Fkbp4 – Peptidyl-prolyl cis-trans isomerase FKBP4 in Rattus norvegicus [Q9QVC8]

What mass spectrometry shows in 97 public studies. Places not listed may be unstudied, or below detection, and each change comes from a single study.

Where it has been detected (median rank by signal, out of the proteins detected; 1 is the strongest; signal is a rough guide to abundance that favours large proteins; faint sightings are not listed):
• heart primordium; no. 62 of 7200 (1 study)
• primitive heart tube; no. 150 of 7100 (1 study)
• INS-1 832/13 cells; no. 160 of 3200 (1 study)
• RCS cells; no. 200 of 3400 (1 study)
• thymus; no. 280 of 3800 (1 study)
• spermatids; no. 300 of 4200 (1 study)
• spermatocytes; no. 310 of 4300 (1 study)
• INS-1 cells; no. 350 of 5000 (1 study)
• lateral septum; no. 370 of 3800 (1 study)
• cerebellum molecular layer; no. 460 of 5100 (1 study)
• PC12 cells; no. 420 of 3600 (3 studies, 340 to 950)
• INS-1E cells; no. 600 of 6300 (2 studies, 570 to 630)
• cerebellar white matter; no. 570 of 4900 (1 study)
• neurointermediate lobe of pituitary; no. 700 of 7400 (2 studies, 680 to 730)
• astrocytes; no. 520 of 3700 (1 study)
• testis; no. 510 of 3000 (4 studies, 460 to 580)
• cortical neurons; no. 560 of 3300 (2 studies, 380 to 750)
• left atrium; no. 740 of 5600 (1 study)
• right atrium; no. 750 of 5700 (1 study)
• nucleus accumbens; no. 790 of 5900 (2 studies, 380 to 1200)
• medial amygdala; no. 700 of 4500 (1 study)
• C6 cells; no. 390 of 1300 (1 study)
• prostate; no. 670 of 3900 (1 study)
• Sertoli cells; no. 720 of 4400 (1 study)
• left ventricle; no. 810 of 5400 (1 study)
• right ventricle; no. 810 of 5300 (1 study)
• R28 cells; no. 740 of 4200 (1 study)
• liver; no. 680 of 3300 (12 studies, middle half 590 to 900)
• spinal cord; no. 890 of 5500 (4 studies, 69 to 1100)
• trigeminal ganglion; no. 840 of 4800 (1 study)
• NR8383 macrophages; no. 440 of 1300 (1 study)
• NR8383 cells; no. 780 of 3700 (2 studies, 490 to 1100)
• oligodendrocyte precursor cells; no. 770 of 3400 (1 study)
• hippocampus; no. 910 of 4200 (10 studies, middle half 860 to 1200)
• retina; no. 370 of 690 (1 study)
• frontal cortex; no. 1100 of 5800 (2 studies)
• ovary; no. 700 of 2400 (1 study)
• cultured neuronal cells; no. 1200 of 6300 (1 study)
• heart; no. 1000 of 4000 (11 studies, middle half 820 to 1300)
• primary hepatocytes; no. 770 of 2200 (1 study)
• neocortex; no. 980 of 3300 (1 study)
• visual cortex; no. 750 of 1900 (1 study)
• heart ventricle; no. 810 of 2100 (1 study)
• spleen; no. 920 of 2600 (1 study)
• brain; no. 1000 of 3200 (9 studies, middle half 980 to 1100)
• glomerulus; no. 1500 of 6200 (1 study)
• kidney tubules; no. 1500 of 5900 (1 study)
• submandibular gland; no. 1300 of 4700 (1 study)
• cardiomyocytes; no. 1200 of 4000 (3 studies, 740 to 2400)
• medial prefrontal cortex; no. 1300 of 4500 (1 study)
• kidney; no. 1300 of 4000 (6 studies, 990 to 2000)
• bronchoalveolar lavage fluid; no. 670 of 1100 (1 study)
• lung; no. 1500 of 5100 (3 studies, 1100 to 1700)
• urine; no. 950 of 1900 (1 study)
• ependymal cells; no. 750 of 1100 (1 study)
• heart left ventricle; no. 1400 of 3300 (4 studies, 500 to 1600)
• colon; no. 1100 of 1800 (1 study)
• cardiac fibroblasts; no. 1400 of 2800 (1 study)
• muscle; no. 1000 of 1400 (1 study)
• cardiomyocyte-neuron co-culture; no. 1400 of 2500 (1 study)
• skeletal muscle; no. 1500 of 2600 (2 studies, 1100 to 1900)
• bone marrow mesenchymal stromal cells; no. 2900 of 7300 (1 study)
• cerebral cortex; no. 2200 of 3900 (1 study)
• atrial cardiomyocytes; no. 2900 of 4400 (1 study)

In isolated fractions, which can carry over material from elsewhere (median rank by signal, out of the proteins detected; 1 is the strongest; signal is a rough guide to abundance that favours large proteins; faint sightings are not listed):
• INS-1E cells, cytoplasm; no. 200 of 6800 (1 study)
• prefrontal cortex, cytosol; no. 270 of 1200 (2 studies)
• L6 myoblasts, membranes; no. 1100 of 6200 (1 study)
• frontal cortex, synaptosomes; no. 1300 of 6700 (1 study)

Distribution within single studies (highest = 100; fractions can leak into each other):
• testis 100, liver 74, brain 35, kidney 35, down to skeletal muscle 20
• testis 100, kidney 39, lung 29, skeletal muscle 20
• testis 100, liver 64, brain 60, kidney 46
• fractions of INS-1E cells: cytoplasm 100, whole 26, nucleus 2, membranes 2

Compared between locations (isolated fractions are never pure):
• defect callus with scaffold vs contralateral bone, diabetic rats, 21 days [femoral bone tissue of rats]: 1.7× lower (n=4)
• cytoplasm vs total lysate [Rattus norvegicus INS-1E cells]: 2.8× higher (n=3)
• membrane fraction vs total lysate [Rattus norvegicus INS-1E cells]: 21× lower (n=3)
• nucleus vs total lysate [Rattus norvegicus INS-1E cells]: 18× lower (n=3)
• skeletal muscle vs liver, both fresh frozen [Rattus norvegicus]: 3× lower (n=4)
• leg muscle vs kidney [Rattus norvegicus]: 1.8× lower (n=4)
• testis vs kidney [Rattus norvegicus]: 2.6× higher (n=4)